impA (Immunomodulating metalloprotease), Pseudomonas aeruginosa

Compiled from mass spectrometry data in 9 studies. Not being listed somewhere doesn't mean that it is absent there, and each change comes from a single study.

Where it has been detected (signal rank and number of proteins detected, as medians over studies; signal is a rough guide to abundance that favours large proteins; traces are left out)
• cultured cells | #1000 of 3000 (5 studies, 980 to 2200)
• cultured cells (Pseudomonas aeruginosa with Pseudomonas phage WCHPA-P1) | #1500 of 3400 (1 study)

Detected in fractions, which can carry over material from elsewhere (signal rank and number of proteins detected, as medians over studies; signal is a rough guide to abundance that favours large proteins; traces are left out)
• cultured cells, culture medium | #11 of 440 (3 studies, 6 to 12)

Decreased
• oxaborole-resistant mutant 7 vs wild type, in Pseudomonas aeruginosa cultured in LB medium to early stationary phase: 1.7× (n=4)
• oxaborole-resistant mutant 10 vs wild type, in Pseudomonas aeruginosa cultured in LB medium to early stationary phase: 2.1× (n=4)
• oxaborole-resistant mutant 11 vs wild type, in Pseudomonas aeruginosa cultured in LB medium to early stationary phase: 2.3× (n=4)
• 10 µM D3 vs DMSO, in Pseudomonas aeruginosa PAO1 cells: 2.1× (n=4)